Title: At5g14050 – U3 small nucleolar RNA-associated protein 18 homolog in Arabidopsis thaliana

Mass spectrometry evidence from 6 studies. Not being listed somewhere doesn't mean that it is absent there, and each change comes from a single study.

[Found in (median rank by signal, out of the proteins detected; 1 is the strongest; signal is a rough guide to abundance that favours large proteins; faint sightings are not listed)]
embryo: no. 1100 of 1900 (1 study)
whole plant: no. 4100 of 10000 (1 study)

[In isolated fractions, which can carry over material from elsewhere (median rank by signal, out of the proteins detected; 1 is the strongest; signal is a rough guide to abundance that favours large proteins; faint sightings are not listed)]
root, plasma membrane: no. 1400 of 4800 (1 study)

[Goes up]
ciaf1-1 mutant vs wild type Col-0 — leaves of mature rosette of Arabidopsis thaliana — 1.3-fold (n=2)
imbibed (48 h) vs after-ripened seeds, monosomal fraction — seeds of Arabidopsis thaliana accession Col-0 — 6.2-fold (n=3)

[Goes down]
Cvi-0 vs Col-0, imbibed seeds, polysomal fraction — seeds of Arabidopsis thaliana accession Cvi-0 vs seeds of Arabidopsis thaliana accession Col-0 — 6-fold (n=3)

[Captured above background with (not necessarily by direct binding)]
VRN1-FLAG line #37 IP vs IP in wild type without the transgene — anti-FLAG immunoprecipitates from crosslinked nuclei of Arabidopsis thaliana seedlings — 2.8-fold (n=2)